Title: Mus musculus Nudt6 – Nucleoside diphosphate-linked moiety X motif 6

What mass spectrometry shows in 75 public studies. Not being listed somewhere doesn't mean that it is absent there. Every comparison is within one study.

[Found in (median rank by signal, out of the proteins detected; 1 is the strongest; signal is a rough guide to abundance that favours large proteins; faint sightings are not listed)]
subcutaneous white adipose tissue | rank 1600 of 6900 (2 studies, 1400 to 1800)
cardiomyocytes | rank 2000 of 5800 (2 studies, 880 to 3200)
skeletal muscle | rank 2000 of 4600 (3 studies, 1900 to 3800)
heart | rank 2100 of 4600 (14 studies, middle half 1800 to 2400)
soleus muscle | rank 2100 of 4900 (4 studies, 1300 to 3000)
brown adipose tissue | rank 2400 of 5300 (6 studies, 1800 to 3100)
tibialis anterior muscle | rank 1800 of 2800 (1 study)
paw skin | rank 2900 of 6900 (2 studies, 2700 to 3100)
left ventricle | rank 2400 of 4900 (4 studies, 1000 to 3100)
right ventricle | rank 2500 of 4900 (3 studies, 1200 to 3400)
gastrocnemius muscle | rank 2500 of 4300 (2 studies, 1900 to 3100)
sciatic nerve | rank 3300 of 6700 (4 studies, 720 to 4200)
quadriceps muscle | rank 2800 of 4700 (2 studies, 2300 to 3200)
kidney | rank 3400 of 7000 (6 studies, 1800 to 5400)
kidney tubules | rank 3400 of 6600 (1 study)
heart left ventricle | rank 2700 of 4200 (3 studies, 1400 to 3200)
adipose tissue | rank 3900 of 6500 (1 study)
subcutaneous adipose tissue | rank 4600 of 8700 (1 study)
intestinal epithelial cells | rank 4300 of 7300 (1 study)
liver | rank 4500 of 7300 (17 studies, middle half 3000 to 5000)
visceral adipose tissue | rank 5000 of 8700 (1 study)
hepatocytes | rank 4600 of 7100 (2 studies, 4200 to 5000)
colon | rank 5400 of 9400 (2 studies, 4400 to 6500)
spinal cord stem cell cultures | rank 5000 of 7700 (1 study)

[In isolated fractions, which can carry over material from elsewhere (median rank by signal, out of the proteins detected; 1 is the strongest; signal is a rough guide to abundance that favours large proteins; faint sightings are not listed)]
heart, mitochondria | rank 780 of 3000 (1 study)
heart left ventricle, soluble fraction | rank 1700 of 5500 (1 study)

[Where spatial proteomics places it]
mitochondrion | liver

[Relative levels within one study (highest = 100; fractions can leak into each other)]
paw skin 100, sciatic nerve 77, dorsal root ganglion 13

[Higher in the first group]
brown adipose tissue of adult male C57BL/6J mice | diet-induced obesity (high-fat diet) vs normal chow control | 2.1x (n=6)
kidney of C57BL/6J mice | 4 weeks vs 1 week of age | quantified only in 4 weeks (n=10)
liver of male C57BL/6 mice | NPLC0393 vs no NPLC0393, both with CCl4 | 1.5x (n=3)
liver of mice | advanced NASH (fibrotic) vs normal | 4x (n=8)
back skin of adult mice | anti-IL-17RA antibody vs vehicle gel, both with imiquimod | 1.5x (n=6)

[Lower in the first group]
decellularized extracellular matrix of colon from mice | DSS colitis day 10 vs healthy | 4.1x (n=5)
decellularized extracellular matrix of colon from mice | DSS colitis day 80 vs healthy | 2.2x (n=5)
EpCAM+ colonic epithelial cells sorted from distal colon of C57BL/6 mice | wild-type C. rodentium-attached cells (6 dpi) vs uninfected | 2.3x (n=3)
EpCAM+ colonic epithelial cells sorted from distal colon of C57BL/6 mice | CRM12 C. rodentium-attached cells (6 dpi) vs uninfected | 1.4x (n=3)
heart tissue of mice | heterozygous Chchd10 mutant knock-in vs wild type | 1.5x (n=4)
heart of young mice | cardiac-specific Cox10 knockout vs wild type | 1.5x (n=5)
hearts of mice | AAV wild-type Rbm20 vs PBS, in wild-type mice | 1.5x (n=4)
NP-40 soluble fraction of left ventricles of 14-17 week old mice | Rbm20 P635L knock-in vs wild type | 1.3x (n=6)
NP-40 soluble fraction of left ventricles of 14-17 week old mice | Rbm20 R636Q knock-in vs wild type | 1.4x (n=6)
kidney of 21-month-old male C57BL/6J mice | young plasma sEV injection vs PBS injection | 1.7x (n=4)
kidney of mice with hepatocyte-specific Uox deletion and control mice | liver-specific Uox knockout vs control | 1.5x (n=6)
liver of male C57BL/6 mice | CCl4 vs olive oil control | 1.5x (n=3)
cytoplasmic fraction of livers from 3-month-old C57BL/6 mice | hepatocyte-specific Atg7 knockout vs control | 2.3x
right ventricle of mice | Pkp2 conditional knockout vs control | 1.4x (n=5)
back skin of adult mice | imiquimod with vehicle gel vs vehicle gel only | 1.9x (n=6)

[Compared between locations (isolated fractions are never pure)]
Mus musculus | kidney vs brain | 3.7x higher (n=2)
Mus musculus nuclear extract | kidney vs liver, ZT4 | 2.5x higher (n=3)